# Saccharomyces cerevisiae Mitochondrial Rho GTPase 1 (GEM1)

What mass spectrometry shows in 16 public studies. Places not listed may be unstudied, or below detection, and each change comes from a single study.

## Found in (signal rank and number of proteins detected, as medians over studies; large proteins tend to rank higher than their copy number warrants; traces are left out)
cultured cells; #2600 of 4000 (10 studies, middle half 2200 to 2900)

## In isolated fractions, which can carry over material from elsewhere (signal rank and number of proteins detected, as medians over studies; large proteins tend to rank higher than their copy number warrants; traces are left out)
cultured cells, mitochondria; #830 of 2800 (1 study)

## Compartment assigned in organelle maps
mitochondrion; yeast cells

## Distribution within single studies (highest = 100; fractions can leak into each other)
fractions of cultured cells: ER membranes, Rtn1 immunoisolation 100, carbonate-washed membranes 54, crude membranes 29, whole 19

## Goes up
tunicamycin (4 h) vs untreated [wild-type Saccharomyces cerevisiae cells grown in SCD medium]: 2.6x (n=4)
tunicamycin (4 h) vs untreated, in rpn4 deletion cells [wild-type Saccharomyces cerevisiae cells grown in SCD medium]: 2x (n=4)
ups1Δ vs wild type [Saccharomyces cerevisiae cells grown in synthetic complete glucose medium]: 2x (n=4)
8 mM DTT (2 h) vs untreated [whole-cell homogenate of Saccharomyces cerevisiae (strain SSY122) cells grown in SCD medium]: 2.8x (n=3)
ethanol vs glucose as carbon source, wild type [Saccharomyces cerevisiae cells]: 1.6x (n=4)
oleate vs glucose as carbon source [whole cells of Saccharomyces cerevisiae strain BY4741]: 2x (n=4)

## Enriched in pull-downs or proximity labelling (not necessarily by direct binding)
intermembrane space APEX vs no APEX, wild type [streptavidin pull-downs of biotinylated proteins from isolated mitochondria of Saccharomyces cerevisiae]: quantified only in WT IMS-APEX (n=4)